Slc7a7 (Y+L amino acid transporter 1), Mus musculus

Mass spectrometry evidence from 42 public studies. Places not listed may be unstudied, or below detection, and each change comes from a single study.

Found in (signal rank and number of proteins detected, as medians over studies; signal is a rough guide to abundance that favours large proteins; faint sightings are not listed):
kidney tubules  rank 1800 of 6100 (2 studies, 1700 to 1900)
intestine  rank 2500 of 7800 (2 studies)
cultured microglia  rank 2800 of 7000 (1 study)
kidney  rank 2500 of 5200 (17 studies, middle half 1500 to 2800)
splenic red pulp macrophages  rank 2800 of 6400 (1 study)
small intestine epithelium  rank 2500 of 4900 (1 study)
ileum  rank 3300 of 6100 (1 study)
spleen  rank 4700 of 8200 (2 studies)
colon  rank 5200 of 8800 (1 study)
Hepa 1-6 cells  rank 5100 of 7800 (1 study)
pancreatic cancer cells  rank 4900 of 7100 (1 study)
spinal cord macrophages  rank 5700 of 8400 (1 study)
kidney glomerulus  rank 5800 of 8800 (1 study)

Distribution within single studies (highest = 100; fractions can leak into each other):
kidney 100, liver 9, brain 7
kidney 100
cultured microglia 100, microglia 23, BV-2 cells 3
kidney 100, liver 23, brain 18

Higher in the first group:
membrane fraction of bone marrow cells from INR leukemic mice co-cultured with bone marrow endothelial cells; Compound 27 Elovl1 inhibitor (7 days) vs vehicle: 1.9× (n=3)
EpCAM+ colonic epithelial cells sorted from distal colon of C57BL/6 mice; wild-type C. rodentium-attached cells (6 dpi) vs uninfected: 1.6× (n=3)
EpCAM+ colonic epithelial cells sorted from distal colon of C57BL/6 mice; CRM12 C. rodentium-attached cells (6 dpi) vs uninfected: 1.6× (n=3)
mouse embryonic stem cells (E14TG2a) differentiated towards epiblast-like cells; 24 h of epiblast-like cell induction vs untreated: quantified only in 24 h (n=4)
mouse embryonic stem cells (E14TG2a) differentiated towards epiblast-like cells; 48 h of epiblast-like cell induction vs untreated: quantified only in 48 h (n=4)
mouse embryonic stem cells (E14TG2a) differentiated towards epiblast-like cells; 72 h of epiblast-like cell induction vs untreated: quantified only in 72 h (n=4)
mouse E14Tg2a embryonic stem cells; serum/LIF steady state vs 2iL ground state: quantified only in SL steady state (n=3)
mouse E14Tg2a embryonic stem cells; epiblast-like stem cells (72 h) vs 2iL ground state: quantified only in EpiLSC (n=3)
mouse E14Tg2a embryonic stem cells; 2iL to serum/LIF for 1 day vs 2iL: quantified only in SL day 1 (n=3)
mouse E14Tg2a embryonic stem cells; 2iL to serum/LIF for 3 days vs 2iL: quantified only in SL day 3 (n=3)
mouse E14Tg2a embryonic stem cells; 2iL to serum/LIF for 7 days vs 2iL: quantified only in SL day 7 (n=3)
mouse embryonic stem cell-derived gastruloids; 48 h vs 0 h: 2.8× (n=3)
mouse embryonic stem cell-derived gastruloids; 72 h vs 0 h: 2.1× (n=3)
mini-gut organoids grown from mouse Lgr5+ intestinal stem cells in Matrigel; differentiated enterocyte-like state (Wnt inhibition with IWP-2) vs crypt-like state (Wnt stimulation with CHIR99021): 3.2× (n=3)
mini-gut organoids grown in Matrigel from mouse Lgr5+ intestinal stem cells; differentiated (Wnt inhibition, IWP-2) vs crypt-like (Wnt stimulation, CHIR99021): 3.4× (n=3)
kidney of C57BL/6J mice; 4 weeks vs 1 week of age: 3× (n=10)
phagosomes isolated from RAW264.7 mouse macrophages; IFN-γ activation vs resting: quantified only in IFN-γ (n=3)
right ventricle of mice; Pkp2 conditional knockout vs control: 1.6× (n=5)

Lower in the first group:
kidney of adult mice; unilateral ureteral obstruction vs sham operation: quantified only in Sham (n=5)
cell-surface proteins captured from mouse M1 myeloid leukemia cells; MARCH1 overexpression vs control vector: 4× (n=5)
CD11b-positive microglia isolated from cerebrum of mice; APP NL-G-F knock-in vs wild type, 12 months old: 1.7× (n=3)

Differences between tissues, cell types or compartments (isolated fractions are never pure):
Mus musculus; villi vs crypts, both pair-fed: 4× higher (n=7)
Mus musculus; kidney vs brain: 14× higher (n=2)
Mus musculus; kidney vs brain: 5.4× higher (n=2)

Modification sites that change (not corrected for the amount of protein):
S19 phosphorylation (Q9Z1K8): mouse Ba/F3 pro-B cells expressing JAK2; EPO vs untreated, wild-type JAK2: 2.3× higher (n=4)
S19 phosphorylation (Q9Z1K8): ULK1/ULK2 double knockout mouse embryonic fibroblasts; human ULK1 re-expression vs vector control, both starved in HBSS: 2× lower (n=5)
S19 phosphorylation (Q9Z1K8): mouse embryonic stem cells (E14TG2a) differentiated towards epiblast-like cells; 24 h of epiblast-like cell induction vs untreated: 14× higher (n=4)
S19 phosphorylation (Q9Z1K8): mouse embryonic stem cells (E14TG2a) differentiated towards epiblast-like cells; 72 h of epiblast-like cell induction vs untreated: 18× higher (n=4)
S19 phosphorylation (Q9Z1K8): mouse NMuMG mammary epithelial cells stably expressing the indicated construct; Fgfr2 lacking exon 18 fused to Bicc1 vs full-length Fgfr2 fused to Bicc1: 1.5× lower (n=3)